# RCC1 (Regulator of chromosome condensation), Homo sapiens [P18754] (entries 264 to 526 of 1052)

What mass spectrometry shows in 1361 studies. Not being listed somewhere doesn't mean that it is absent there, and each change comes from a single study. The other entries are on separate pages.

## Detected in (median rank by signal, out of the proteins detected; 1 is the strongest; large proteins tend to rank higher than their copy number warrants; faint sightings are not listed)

- colon organoids — #620 of 3300 (3 studies, 470 to 1200)
- embryonic stem cells — #910 of 7100 (6 studies, 530 to 2000)
- A549 cells (Homo sapiens with Human adenovirus C serotype 5) — #810 of 5600 (1 study)
- LNCaP cells — #760 of 5000 (8 studies, middle half 550 to 1100)
- BT40 cells — #740 of 4600 (1 study)
- cerebral organoids — #830 of 5700 (8 studies, middle half 710 to 1100)
- Hep3B2.1-7 cells — #890 of 6600 (1 study)
- PC-3 cells — #840 of 5800 (10 studies, middle half 590 to 1400)
- CD34+ hematopoietic stem/progenitor cells — #920 of 7000 (1 study)
- U-87 MG cells — #790 of 5200 (4 studies, 510 to 1400)
- CD34+ bone marrow cells — #700 of 4100 (1 study)
- MO3.13 cells — #500 of 2000 (2 studies, 410 to 590)
- Huh7 cells (Homo sapiens with Poliovirus) — #470 of 1800 (1 study)
- NB4 cells — #780 of 4900 (2 studies, 650 to 910)
- peripheral blood leukocytes — #710 of 4100 (1 study)
- HPDE cells — #570 of 2500 (1 study)
- neuroepithelial stem cells — #640 of 3200 (1 study)
- UPMM2 cells — #620 of 3000 (1 study)
- A549 cells — #890 of 6200 (29 studies, middle half 810 to 1300)
- lung airway cells — #440 of 1500 (1 study)
- SKOV3-IP1 cells — #900 of 6300 (1 study)
- TEX cells — #940 of 6800 (1 study)
- dermal microvascular endothelial cells — #930 of 6700 (2 studies, 290 to 1600)
- SaOS-2 cells — #840 of 5400 (2 studies, 500 to 1200)
- iPSC-derived cardiac cells — #940 of 6800 (1 study)
- MDA-MB-415 cells — #730 of 4000 (1 study)
- EA.hy926 cells — #1000 of 7900 (2 studies, 850 to 1200)
- GAMG cells — #970 of 7000 (2 studies, 780 to 1200)
- JeKo-1 cells — #860 of 5500 (1 study)
- THP-1 cells (Homo sapiens with Semliki Forest virus) — #820 of 4900 (1 study)
- NCI-H838 cells — #650 of 3100 (1 study)
- Caco-2 cells — #840 of 5200 (5 studies, 750 to 3400)
- HGEK-16 gingival keratinocytes (Homo sapiens with Aggregatibacter aphrophilus) — #670 of 3300 (1 study)
- iPSC-derived cardiomyocyte differentiation culture — #770 of 4400 (1 study)
- CHP-212 cells — #510 of 1900 (1 study)
- MOLT-4 cells — #880 of 5600 (2 studies, 840 to 920)
- HPAC cells — #580 of 2400 (3 studies, 540 to 580)
- DU145 cells — #930 of 6200 (2 studies, 800 to 1100)
- jejunal enteroids — #960 of 6700 (1 study)
- endothelial cells — #610 of 2700 (2 studies, 360 to 860)
- MM.1S cells — #890 of 5600 (8 studies, middle half 660 to 1100)
- N/TERT keratinocytes — #810 of 4700 (1 study)
- TT cells — #1100 of 8100 (1 study)
- NCI-H929 cells — #1100 of 8500 (1 study)
- Caki-1 cells — #620 of 2800 (2 studies, 550 to 700)
- WM-266-4 cells — #590 of 2500 (1 study)
- luminal progenitor cells — #910 of 5800 (1 study)
- AC16 cells — #960 of 6500 (2 studies, 900 to 1000)
- HGEK-16 gingival keratinocytes (Homo sapiens with Aggregatibacter aphrophilus with Aggregatibacter actinomycetemcomitans) — #690 of 3300 (1 study)
- brain microvascular endothelial cells — #830 of 4900 (5 studies, 730 to 900)
- SNU-423 cells — #970 of 6600 (1 study)
- KM12C cells — #990 of 6800 (1 study)
- HK-2 cells (Homo sapiens with Severe acute respiratory syndrome coronavirus 2) — #790 of 4300 (1 study)
- CD8+ CAR-T cells — #960 of 6400 (1 study)
- AC16 cells (Homo sapiens with Severe acute respiratory syndrome coronavirus 2) — #800 of 4400 (1 study)
- ovarian carcinoma — #800 of 4400 (1 study)
- THP-1 cells — #810 of 4400 (20 studies, middle half 700 to 980)
- A-498 cells — #890 of 5300 (2 studies, 760 to 1000)
- U1 cells (Homo sapiens with Human immunodeficiency virus 1) — #980 of 6400 (1 study)
- lymphoblastoid cells — #730 of 3600 (2 studies, 640 to 820)
- BeWo b30 cells — #770 of 4000 (1 study)
- T24 cells — #810 of 4400 (4 studies, 290 to 980)
- sperm — #700 of 3300 (8 studies, middle half 370 to 1300)
- NBL-S cells — #760 of 3900 (1 study)
- iPSC-derived podocytes — #710 of 3400 (1 study)
- Ewing sarcoma cells — #1100 of 7300 (1 study)
- RC-K8 cells — #1100 of 7800 (1 study)
- pelvis — #910 of 5400 (1 study)
- epidermis — #630 of 2600 (1 study)
- SH-SY5Y cells — #1000 of 7100 (15 studies, middle half 780 to 1500)
- epidermal keratinocytes — #720 of 3400 (2 studies, 220 to 1200)
- HGEK-16 gingival keratinocytes — #690 of 3100 (1 study)
- colorectal cancer organoids — #850 of 4600 (4 studies, 660 to 1100)
- VM-Cub-1 cells — #610 of 2400 (1 study)
- MUTZ-3 cells — #810 of 4200 (1 study)
- neuroblastoma cells — #650 of 2700 (2 studies, 410 to 890)
- LGG275 astrocytoma cells — #910 of 5300 (1 study)
- SK-N-SH cells (Homo sapiens with Severe acute respiratory syndrome coronavirus 2) — #850 of 4600 (1 study)
- NLF cells — #750 of 3600 (1 study)
- ECRF24 cells — #720 of 3300 (1 study)
- OE33 cells — #850 of 4600 (2 studies, 600 to 1100)
- metastatic pancreatic ductal adenocarcinoma tumor — #1100 of 7000 (1 study)
- HGEK-16 gingival keratinocytes (Homo sapiens with Aggregatibacter actinomycetemcomitans) — #730 of 3300 (1 study)
- breast cell lines — #610 of 2300 (1 study)
- tonsil — #900 of 5000 (1 study)
- tumor — #1000 of 6200 (1 study)
- T-ALL cells — #880 of 4800 (2 studies, 480 to 1300)
- A549-ACE2 cells (Homo sapiens with Severe acute respiratory syndrome coronavirus 2) — #960 of 5700 (3 studies, 300 to 1400)
- MDA-MB-231 cells — #840 of 4300 (38 studies, middle half 660 to 1200)
- Caco-2 cells (Homo sapiens with Severe acute respiratory syndrome coronavirus 2) — #900 of 5100 (4 studies, 780 to 940)
- CHLA-266 cells — #670 of 2700 (1 study)
- A549 cells (Homo sapiens with Influenza B virus) — #930 of 5300 (1 study)
- cortical plate — #650 of 2600 (1 study)
- LN-18 cells — #610 of 2300 (1 study)
- pancreatic cancer cell lines — #760 of 3500 (1 study)
- hCMEC/D3 cells — #950 of 5500 (2 studies, 590 to 1300)
- skin tumor — #1000 of 6500 (1 study)
- telencephalic organoids — #990 of 5900 (1 study)
- Hs 766T cells — #630 of 2400 (2 studies, 620 to 640)
- osteosarcoma cells — #1100 of 7100 (1 study)
- umbilical vein endothelial cells — #950 of 5400 (5 studies, 830 to 1200)
- CFPAC-1 cells — #610 of 2200 (2 studies, 600 to 620)
- HFE cells — #530 of 1700 (1 study)
- HPNE cells — #910 of 4900 (1 study)
- bronchial epithelial cells (Homo sapiens with Severe acute respiratory syndrome coronavirus 2) — #950 of 5400 (1 study)
- melanoma — #1100 of 7300 (3 studies, 320 to 2200)
- H1944 cells — #670 of 2700 (1 study)
- CD4+CCR6+ T cells — #920 of 5000 (1 study)
- prostate cancer organoids — #1100 of 7100 (1 study)
- Huh-7 Lunet cells — #680 of 2700 (1 study)
- LNCaP AI cells — #1100 of 6700 (1 study)
- iPSC-derived retinal pigment epithelium — #1100 of 7600 (1 study)
- differentiated neurons — #750 of 3200 (1 study)
- RPTEC/TERT1 cells — #770 of 3300 (2 studies, 720 to 810)
- BT-549 cells — #1000 of 5900 (4 studies, 880 to 2200)
- urothelial tumoroids — #820 of 3800 (1 study)
- bronchial epithelial cells (Homo sapiens with Severe acute respiratory syndrome-related coronavirus) — #990 of 5400 (1 study)
- iPSC-derived myoblasts — #1000 of 5700 (1 study)
- HaCaT cells — #650 of 2300 (10 studies, middle half 530 to 730)
- Caki-2 cells — #780 of 3300 (1 study)
- ACHN cells — #800 of 3400 (1 study)
- lung tumor — #940 of 4700 (5 studies, 470 to 1400)
- Huh1 cells — #1000 of 5900 (2 studies, 310 to 1800)
- A549-hACE2 cells (Homo sapiens with Severe acute respiratory syndrome coronavirus 2) — #1100 of 6700 (1 study)
- 2102Ep cells — #780 of 3200 (1 study)
- internal thoracic artery endothelial cells — #760 of 3000 (1 study)
- SW480 and SW620 cells — #840 of 3700 (1 study)
- NCI-H2030 cells — #1000 of 5600 (2 studies, 1000 to 1100)
- bone marrow — #860 of 3800 (2 studies, 470 to 1200)
- ovarian clear cell carcinoma cells — #1100 of 6100 (1 study)
- A549-ACE2 cells (Homo sapiens with Severe acute respiratory syndrome-related coronavirus) — #1000 of 5700 (1 study)
- prostate — #950 of 4700 (2 studies, 550 to 1300)
- HCC827 cells — #940 of 4500 (2 studies, 460 to 1400)
- glioblastoma cells — #1100 of 6400 (5 studies, 490 to 1300)
- aortic smooth muscle cells — #1000 of 5300 (1 study)
- coronary artery endothelial cells — #880 of 3900 (4 studies, 650 to 970)
- BEAS-2B cells — #700 of 2500 (3 studies, 680 to 730)
- ERα-CALUX cells — #960 of 4700 (1 study)
- PSN1 cells — #1300 of 8900 (1 study)
- iPSC-derived neurons — #1200 of 6800 (6 studies, 650 to 3000)
- WM239A cells — #1200 of 7200 (1 study)
- A549-ACE2 cells — #1100 of 5700 (3 studies, 320 to 1400)
- HUVEC — #1100 of 6300 (6 studies, 600 to 1400)
- SK-N-SH cells — #820 of 3300 (1 study)
- iPSC-derived neuronal cells — #1300 of 7600 (1 study)
- SK-N-BE(2) cells — #1200 of 6600 (2 studies, 570 to 1800)
- ACH-3P cells — #730 of 2600 (1 study)
- articular chondrocytes — #1200 of 7200 (1 study)
- cervical squamous cell carcinoma cells — #1200 of 6300 (1 study)
- patient-derived glioblastoma cells — #930 of 4100 (1 study)
- ARPE-19 cells — #1200 of 6600 (2 studies, 970 to 1400)
- BT-20 cells — #1100 of 6000 (2 studies)
- vertebra — #1100 of 5700 (1 study)
- Hs 578T cells — #1100 of 5600 (2 studies, 950 to 1200)
- BJ-5ta cells — #1200 of 6400 (1 study)
- C-33 A cells — #540 of 1400 (1 study)
- SK-MEL-239 cells — #1000 of 4700 (1 study)
- A549-hACE2 cells — #1200 of 6700 (1 study)
- memory T cells — #1100 of 5500 (1 study)
- pelvis bone marrow — #1100 of 5500 (1 study)
- activated CD4+ T cells — #860 of 3400 (1 study)
- RMG-1 cells — #740 of 2500 (1 study)
- intermediate monocytes — #950 of 4100 (1 study)
- enteroids — #1200 of 6300 (1 study)
- H4 neuroglioma cells — #880 of 3500 (1 study)
- SNU-387 cells — #1200 of 6300 (2 studies, 630 to 1800)
- naive T cells — #1100 of 5400 (1 study)
- SK-N-SH cells (Homo sapiens with Japanese encephalitis virus) — #850 of 3200 (1 study)
- frontal lobe — #820 of 3000 (1 study)
- cholangiocytes — #1300 of 7500 (1 study)
- pancreatic duct-like organoids — #1100 of 5200 (2 studies, 1000 to 1100)
- HCT-15 cells — #1200 of 5900 (2 studies, 790 to 1500)
- MCF10A cells — #880 of 3400 (11 studies, middle half 570 to 1100)
- ovarian tumor — #1300 of 7300 (3 studies, 900 to 1900)
- NCI-H1568 cells — #1300 of 7200 (1 study)
- BT-474 cells — #1200 of 5800 (4 studies, 980 to 2200)
- patient-derived tumoroids — #1200 of 6600 (1 study)
- SiHa cells (Homo sapiens with Human papillomavirus type 16) — #950 of 3900 (1 study)
- naive B cells — #870 of 3300 (2 studies, 780 to 960)
- pancreatic ductal adenocarcinoma xenograft (Homo sapiens with Mus musculus) — #810 of 2800 (1 study)
- placenta barrier model — #1300 of 7000 (1 study)
- ABC-1 cells — #880 of 3300 (1 study)
- iPSC-derived neural cells — #1400 of 8300 (1 study)
- cancer-associated fibroblasts — #1300 of 6700 (2 studies, 900 to 1600)
- amniotic fluid cells — #800 of 2700 (1 study)
- SK-N-SH cells (Homo sapiens with West Nile virus) — #880 of 3200 (1 study)
- urothelial tumor cells — #950 of 3700 (1 study)
- low-grade serous ovarian carcinoma cell lines — #1200 of 5500 (1 study)
- neural stem cell spheroids — #800 of 2600 (1 study)
- B-ALL cells — #670 of 1800 (1 study)
- 92-1 cells — #850 of 2900 (1 study)
- MCF7-TR cells — #880 of 3100 (1 study)
- OE19 cells — #900 of 3200 (1 study)
- breast — #1200 of 5900 (3 studies, 900 to 1500)
- OMM2.5 cells — #920 of 3400 (1 study)
- HEK293T cells (Homo sapiens with Human immunodeficiency virus 2) — #480 of 890 (1 study)
- hepatocyte-like cells — #920 of 3300 (1 study)
- H9 embryonic stem cells — #1100 of 4600 (1 study)
- H1792 cells — #870 of 2900 (1 study)
- pancreatic ductal adenocarcinoma cells — #610 of 1400 (1 study)
- iPSC-derived neural stem cells (Homo sapiens with Dengue virus) — #630 of 1500 (1 study)
- ML-2 cells — #1200 of 5800 (1 study)
- bronchial epithelial cells — #1100 of 4600 (2 studies)
- colorectal adenoma — #1200 of 5200 (2 studies, 470 to 1900)
- H226 cells — #910 of 3100 (1 study)
- epidermis of skin equivalent — #990 of 3700 (1 study)
- Ishikawa cells — #1200 of 5400 (2 studies, 1000 to 1400)
- SK-HEP-1 cells — #990 of 3600 (1 study)
- giant cell tumor of bone cells — #1400 of 7000 (1 study)
- small airway — #840 of 2600 (1 study)
- HCCLM3 cells — #1300 of 5800 (1 study)
- THP-1 macrophages — #1200 of 4800 (8 studies, middle half 1100 to 1400)
- SW1710 cells — #830 of 2500 (1 study)
- dorsal subventricular zone — #460 of 770 (1 study)
- SUIT-2 cells — #790 of 2300 (2 studies, 710 to 880)
- exocrine pancreas parenchyma — #820 of 2500 (1 study)
- epithelium overlying fibroblastic foci — #830 of 2500 (1 study)
- Ewing sarcoma xenograft tumors (Homo sapiens with Mus musculus) — #1200 of 5600 (1 study)
- iPSC-derived neural stem cells (Homo sapiens with Zika virus) — #640 of 1500 (1 study)
- regulatory T cells — #940 of 3100 (1 study)
- pancreatic stellate cells — #1100 of 4200 (1 study)
- PANC-1 and stellate cell co-culture — #790 of 2200 (1 study)
- transplanted colon organoids — #1200 of 4700 (1 study)
- keratinocytes — #1100 of 4100 (6 studies, 700 to 1300)
- T2 cells — #1200 of 4700 (1 study)
- exocrine pancreas — #1300 of 5800 (2 studies, 1100 to 1500)
- brain organoids (Homo sapiens with Oropouche virus) — #1200 of 5200 (1 study)
- liver metastasis — #1400 of 7000 (1 study)
- valve interstitial cells — #1500 of 7600 (1 study)
- pheochromocytoma cells — #1000 of 3600 (1 study)
- A549 cells (Homo sapiens with Simian adenovirus Y25 with Severe acute respiratory syndrome coronavirus 2) — #1400 of 6400 (1 study)
- HSMM-C3 cells — #1100 of 4100 (1 study)
- liver sinusoidal endothelial cells — #1400 of 6800 (1 study)
- pluripotent stem cell-derived neurons — #1100 of 4100 (1 study)
- iPSC-derived cardioids — #1200 of 4600 (1 study)
- KM12L4a cells — #1300 of 5600 (1 study)
- lentoid bodies — #1600 of 8700 (1 study)
- intestinal organoid monolayers (Homo sapiens with microbial community) — #1400 of 6300 (1 study)
- fibroblasts (Homo sapiens with Human betaherpesvirus 5) — #1500 of 6900 (1 study)
- primary hepatocytes — #1300 of 5400 (2 studies, 1200 to 1400)
- ReN-derived astrocytes — #850 of 2300 (1 study)
- pancreatic tumor epithelium — #1000 of 3200 (1 study)
- CD8+ T cell clones — #940 of 2800 (1 study)
- dermal lymphatic endothelial cells — #1200 of 4600 (1 study)
- 786-O cells — #820 of 2200 (1 study)
- CD4+ CAR-T cells — #1300 of 5100 (1 study)
- COR-L24 cells — #1600 of 8500 (1 study)
- MCF7 and T47D cells — #1500 of 7400 (1 study)
- induced regulatory T cells — #1000 of 3500 (1 study)
- trophectoderm stem cells — #980 of 3000 (1 study)
- T cells — #1100 of 3700 (7 studies, 680 to 1400)
- thymus — #1000 of 3100 (1 study)
- pericytes — #1500 of 6500 (1 study)
- thrombus — #870 of 2300 (1 study)
- iPSC-derived neural stem cells — #700 of 1500 (1 study)
- AsPC-1 cells — #1200 of 4000 (3 studies, 860 to 1200)
- HepaRG cells — #860 of 2200 (1 study)
- cerebellar cortex — #520 of 790 (1 study)
- intestinal epithelial cell monolayers — #1400 of 5500 (1 study)
- induced neurons — #1400 of 5900 (5 studies, 910 to 2200)
- PNT1A cells — #1300 of 5300 (1 study)
- CHME3 cells — #1100 of 3800 (1 study)
- T47D cells — #1300 of 4800 (7 studies, 730 to 2900)